# Fecal polar metabolites in germ-free mice colonized with a Clostridia consortium versus germ-free mice

Feces of adult germ-free C57BL/6 mice colonized by gavage with a Clostridia consortium were compared with feces of uncolonized germ-free mice by capillary electrophoresis time-of-flight mass spectrometry. Clostridia ferment amino acids through Stickland reactions, and the study tied this group to resistance against enteric pathogens.

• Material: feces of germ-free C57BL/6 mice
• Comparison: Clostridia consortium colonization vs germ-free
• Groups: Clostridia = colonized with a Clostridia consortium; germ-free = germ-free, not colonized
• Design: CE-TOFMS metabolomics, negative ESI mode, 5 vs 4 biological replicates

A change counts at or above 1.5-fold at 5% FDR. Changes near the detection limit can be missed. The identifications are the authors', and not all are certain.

Of 151 compounds compared, 33 were higher and 46 lower in “Clostridia” than in “germ-free”.

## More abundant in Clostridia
• 5-Aminopentanoic acid  650-fold, 5/5 agree, q=3e-11
• N1,N8-Diacetylspermidine  72-fold, 5/5 agree, q=2e-09
• Ala-Ala  23-fold, 5/5 agree, q=1e-06
• N-Acetylornithine  19-fold, 5/5 agree, q=7e-07
• N-Acetylputrescine  17-fold, 5/5 agree, q=6e-08
• Adenine  9-fold, 5/5 agree, q=4e-06
• Agmatine  8.4-fold, 5/5 agree, q=0.0001
• Uracil  7.9-fold, 5/5 agree, q=0.003
• Homoserine  7.8-fold, 5/5 agree, q=2e-05
• S-Adenosylmethionine  6.7-fold, 5/5 agree, q=0.002
• beta-Alanine  6.1-fold, 5/5 agree, q=1e-05
• 5'-Methylthioadenosine  5.9-fold, 5/5 agree, q=0.0003
• 5-Hydroxyindoleacetic acid  5.6-fold, 5/5 agree, q=0.0003
• gamma-Butyrobetaine  5-fold, 5/5 agree, q=4e-05
• Adenosine  4.6-fold, 5/5 agree, q=0.0002
• GABA  3.6-fold, 5/5 agree, q=7e-05
• Betaine aldehyde  3.3-fold, 5/5 agree, q=0.0008
• Indole-3-acetamide  3.2-fold, 5/5 agree, q=0.0001
• alpha-Methylserine  2.8-fold, 5/5 agree, q=0.002
• Methionine sulfoxide  2.6-fold, 5/5 agree, q=0.005
• N-Acetylhistamine  2.6-fold, 5/5 agree, q=0.001
• Pyridoxal  2-fold, 5/5 agree, q=0.004
• 5-Methylcytosine  2-fold, 5/5 agree, q=0.005
• Pyridoxamine  2-fold, 4/5 agree, q=0.03
• Pyridoxine  1.9-fold, 4/5 agree, q=0.04

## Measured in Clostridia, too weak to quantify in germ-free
• O-Acetylserine  5/5 replicates
• 2,4-Diaminobutyric acid  5/5 replicates
• 6-Hydroxynicotinic acid  5/5 replicates
• N1,N12-Diacetylspermine  5/5 replicates
• Pyridoxamine 5'-phosphate  4/5 replicates
• Anserine  5/5 replicates
• 4-Hydroxymethylimidazole  5/5 replicates
• Pterin  4/5 replicates

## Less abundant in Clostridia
• Cystine  150-fold, 5/5 agree, q=7e-10
• Deoxycytidine  16-fold, 5/5 agree, q=1e-07
• Guanidoacetic acid  15-fold, 5/5 agree, q=0.0002
• Ophthalmic acid  15-fold, 5/5 agree, q=1e-07
• Deoxyguanosine  13-fold, 5/5 agree, q=2e-06
• CAR 2:0  8.1-fold, 5/5 agree, q=1e-05
• Ectoine  7-fold, 5/5 agree, q=5e-06
• 1-Methyladenosine  6.9-fold, 4/4 agree, q=0.001
• Threonine  6.8-fold, 5/5 agree, q=2e-05
• Argininosuccinic acid  6.6-fold, 5/5 agree, q=0.0001
• Guanosine  6.3-fold, 5/5 agree, q=1e-05
• Carnitine  6-fold, 5/5 agree, q=3e-05
• N6,N6,N6-Trimethyllysine  6-fold, 5/5 agree, q=2e-05
• 1-Methylhistamine  5.9-fold, 5/5 agree, q=0.002
• Serine  5.8-fold, 5/5 agree, q=5e-05
• Guanidinosuccinic acid  5.1-fold, 5/5 agree, q=0.0006
• Glutamine  4.8-fold, 5/5 agree, q=0.0001
• Asparagine  4.7-fold, 5/5 agree, q=0.0002
• Thiamine  4.5-fold, 5/5 agree, q=7e-05
• 1-Methylnicotinamide  4.5-fold, 5/5 agree, q=0.0006
• Trigonelline  4.4-fold, 5/5 agree, q=0.002
• Citrulline  4.4-fold, 5/5 agree, q=0.0001
• Thymine  4.2-fold, 5/5 agree, q=0.0001
• Glucosamine  3.8-fold, 5/5 agree, q=7e-05
• Mannosamine  3.7-fold, 5/5 agree, q=0.0004
• Glucosaminic acid  3.5-fold, 5/5 agree, q=7e-05
• Tryptophan  3.2-fold, 5/5 agree, q=0.003
• 5-Hydroxylysine  3.2-fold, 5/5 agree, q=0.0002
• Hydroxyproline  3-fold, 5/5 agree, q=0.01
• Betonicine  3-fold, 5/5 agree, q=0.008
• Choline  2.8-fold, 5/5 agree, q=0.004
• Histidine  2.7-fold, 5/5 agree, q=0.01
• N-Acetylvaline  2.7-fold, 4/5 agree, q=0.02
• 4-Guanidinobutanoic acid  2.5-fold, 5/5 agree, q=0.01
• Proline betaine  2.5-fold, 5/5 agree, q=0.04
• SDMA  2.3-fold, 5/5 agree, q=0.01
• 3-Aminoisobutyric acid  2.3-fold, 5/5 agree, q=0.03
• Cytosine  2.3-fold, 5/5 agree, q=0.01
• Cytidine  2.1-fold, 5/5 agree, q=0.02
• Xanthosine  2-fold, 5/5 agree, q=0.01
• Lysine  1.7-fold, 5/5 agree, q=0.04
• Thymidine  1.7-fold, 5/5 agree, q=0.04
• Uridine  1.6-fold, 5/5 agree, q=0.05
• Guanine  1.5-fold, 5/5 agree, q=0.04

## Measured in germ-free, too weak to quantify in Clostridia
• 2'-Deoxyinosine  4/4 replicates
• Imidazoleacetic acid  4/4 replicates

5-Aminopentanoic acid rises several hundred-fold, a signature of Clostridial proline fermentation. Acetylated polyamines and N-acetylornithine also increase. Cystine, nucleosides, carnitine and several amino acids fall, and many of these decreases also appear with other colonizing bacteria.